**Rattus norvegicus RB binding protein 6, ubiquitin ligase (Rbbp6)**

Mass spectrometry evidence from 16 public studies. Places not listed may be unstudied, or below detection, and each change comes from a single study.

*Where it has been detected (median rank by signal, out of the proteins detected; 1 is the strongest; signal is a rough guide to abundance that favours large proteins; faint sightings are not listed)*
R28 cells — no. 700 of 4200 (1 study)
spermatids — no. 930 of 4200 (1 study)
spermatocytes — no. 940 of 4300 (1 study)
Sertoli cells — no. 1300 of 4400 (1 study)
heart primordium — no. 2200 of 7200 (1 study)
INS-1 cells — no. 1900 of 5000 (1 study)
primitive heart tube — no. 2400 of 7100 (1 study)
neurointermediate lobe of pituitary — no. 2800 of 7400 (2 studies, 2600 to 2900)
right atrium — no. 2600 of 5700 (1 study)
left atrium — no. 2600 of 5600 (1 study)
atrial cardiomyocytes — no. 2500 of 4400 (1 study)
right ventricle — no. 3000 of 5300 (1 study)
left ventricle — no. 3000 of 5400 (1 study)
INS-1E cells — no. 4700 of 10000 (1 study)
heart — no. 3900 of 6700 (1 study)
NR8383 cells — no. 3800 of 6000 (1 study)
testis — no. 3900 of 5600 (1 study)
cultured neuronal cells — no. 4100 of 6300 (1 study)
bone marrow mesenchymal stromal cells — no. 5000 of 7300 (1 study)

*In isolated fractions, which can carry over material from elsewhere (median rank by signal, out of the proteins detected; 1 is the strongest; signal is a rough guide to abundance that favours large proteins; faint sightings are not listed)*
INS-1E cells, nucleus — no. 1600 of 9300 (1 study)

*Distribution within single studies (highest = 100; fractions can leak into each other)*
fractions of INS-1E cells: nucleus 100, membranes 24, whole 16, cytoplasm 4

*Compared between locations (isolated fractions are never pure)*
Rattus norvegicus INS-1E cells; cytoplasm vs total lysate: 5.6× lower (n=3)
Rattus norvegicus INS-1E cells; nucleus vs total lysate: 6× higher (n=3)

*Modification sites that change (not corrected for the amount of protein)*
S1704 phosphorylation (G3V953): differentiated rat L6 myotubes; TPA vs untreated: 2.7× lower (n=3)
T985 phosphorylation (G3V953): rat cardiac cells in an in vitro model of myocardial hypertrophy and fibrosis; myocardial hypertrophy and fibrosis model vs control: 1.6× lower (n=3)